xdh mutant versus wild-type Veillonella parvula SKV38 spent medium without drug, positive-mode HILIC

Veillonella parvula is a gut anaerobe associated with inflammatory bowel disease. xdh encodes xanthine dehydrogenase, which oxidizes hypoxanthine to xanthine and xanthine to uric acid. An xdh insertion mutant and the wild-type strain were grown without drug in a complex yeast extract and casitone medium with nitrate, and spent medium was profiled by positive-mode HILIC LC-MS.

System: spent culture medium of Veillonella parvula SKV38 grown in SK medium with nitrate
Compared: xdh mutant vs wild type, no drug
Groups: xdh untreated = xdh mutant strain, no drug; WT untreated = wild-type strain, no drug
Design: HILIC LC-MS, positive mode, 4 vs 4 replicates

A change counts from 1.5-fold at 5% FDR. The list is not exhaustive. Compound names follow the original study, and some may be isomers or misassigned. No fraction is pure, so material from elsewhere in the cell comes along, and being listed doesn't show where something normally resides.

Of 135 compounds compared, 1 was higher and none lower in “xdh untreated” than in “WT untreated”.

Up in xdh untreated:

| compound | fold change |
| --- | --- |
| Xanthine | 23-fold |

Xanthine, the substrate of the disrupted enzyme, accumulated in the mutant's medium.